**Primary metabolites in human cerebrospinal fluid from a general-population sample**

Cerebrospinal fluid from adults in a general-population cohort was profiled by gas chromatography–time-of-flight mass spectrometry, which detects small polar primary metabolites such as sugars, amino acids and organic acids. The pool combines age- and sex-matched people with depressive symptoms on the Beck Depression Inventory and people without them. Most participants with symptoms were not receiving treatment for depression.

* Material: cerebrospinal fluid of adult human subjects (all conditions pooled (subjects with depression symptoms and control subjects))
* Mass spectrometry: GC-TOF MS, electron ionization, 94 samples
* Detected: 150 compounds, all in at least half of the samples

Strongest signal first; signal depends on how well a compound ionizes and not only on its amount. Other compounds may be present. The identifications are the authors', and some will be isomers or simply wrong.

1. Glucose
2. Urea
3. Pyroglutamic acid
4. Lactic acid
5. Glutamine
6. myo-Inositol
7. Citric acid
8. 1,5-Anhydroglucitol
9. Threonic acid
10. Mannose
11. Lyxitol
12. Sorbitol
13. Glycerol
14. Serine
15. Palmitic acid
16. Alanine
17. p-Cresol
18. Erythritol
19. 2-Hydroxybutyric acid
20. Leucine
21. Lysine
22. Valine
23. Tyrosine
24. Glyceric acid
25. Isothreonic acid
26. Threonine
27. Ethanolamine
28. Creatinine
29. Isoleucine
30. Pelargonic acid
31. Phenylalanine
32. Mannitol
33. Ribonic acid
34. Ornithine
35. Xylose
36. Benzoic acid
37. Hexitol
38. 3-Hydroxybutyric acid
39. Ribitol
40. 2-Hydroxyvaleric acid
41. N-Methylalanine
42. Uric acid
43. Pseudouridine
44. 2-Deoxytetronic acid
45. Tryptophan
46. Heptadecanoic acid
47. Lauric acid
48. Arachidic acid
49. Glycine
50. Threitol
51. Caprylic acid
52. Fucose
53. Glucose 1-phosphate
54. Itaconic acid
55. Isocitric acid
56. Glycolic acid
57. Phosphate
58. Shikimic acid
59. MG 18:1
60. Ribose
61. 1-Deoxyerythritol
62. Lyxose
63. Oxalic acid
64. Deoxypentitol
65. Citrulline
66. 2-Deoxyerythritol
67. Hexuronic acid
68. 2-Pyrrolidinone
69. Asparagine
70. N-Acetylmannosamine
71. Proline
72. Hypoxanthine
73. 2-Ketoisocaproic acid
74. Glycerol 3-galactoside
75. Methionine
76. Adipic acid
77. Xylitol
78. Ascorbic acid
79. Xylulose
80. Behenic acid
81. Quinic acid
82. Acetoacetic acid
83. Gluconic acid
84. Galactonic acid
85. Methionine sulfoxide
86. Capric acid
87. Nonadecanoic acid
88. Acetophenone
89. Sucrose
90. Aconitic acid
91. Glutamic acid
92. Glycerol 3-phosphate
93. Threose
94. Putrescine
95. Aspartic acid
96. Succinic acid
97. Lactamide
98. Xanthine
99. Dodecanol
100. N-Acetylglutamic acid
101. Parabanic acid
102. MG 18:0
103. 1-Hexadecanol
104. trans-4-Hydroxyproline
105. 2,3-Dihydroxybutanoic acid
106. N-Acetylgalactosamine
107. 5-Aminovaleric acid
108. Octadecanol
109. Citramalic acid
110. Squalene
111. Cholesterol
112. N-Acetylornithine
113. Maltose
114. Lactulose
115. Uracil
116. MG 16:0
117. Glucaric acid
118. N-Acetylhexosamine
119. Nicotinamide
120. 1,6-Anhydro-D-galactose
121. 3,6-Anhydrogalactose
122. Fumaric acid
123. 2-Hydroxyglutaric acid
124. 3,6-Anhydroglucose
125. Elaidic acid
126. Oleic acid
127. Phosphoethanolamine
128. Azelaic acid
129. Cystine
130. Glucoheptulose
131. Pinitol
132. Erythrono-1,4-lactone
133. Hexacosanoic acid
134. Aminomalonic acid
135. Thymine
136. Inosine
137. 3-Hydroxy-3-methylglutaric acid
138. Piperidone
139. Malic acid
140. 2-Oxoglutaric acid
141. Linoleic acid
142. Erythronic acid
143. Gamma-tocopherol
144. 2,3-Dihydroxypyridine
145. Inositol 4-phosphate
146. Glutaric acid
147. alpha-Tocopherol
148. beta-Alanine
149. Uridine
150. Malonic acid

Glucose, urea, pyroglutamic acid, lactate, glutamine, myo-inositol and citrate lead the list, which fits a fluid that carries brain energy substrates and nitrogen waste. Mannose and the polyols sorbitol and 1,5-anhydroglucitol also rank high. Free amino acids such as serine, alanine and the branched-chain amino acids follow, and cholesterol ranks low, as expected for a largely lipid-poor fluid.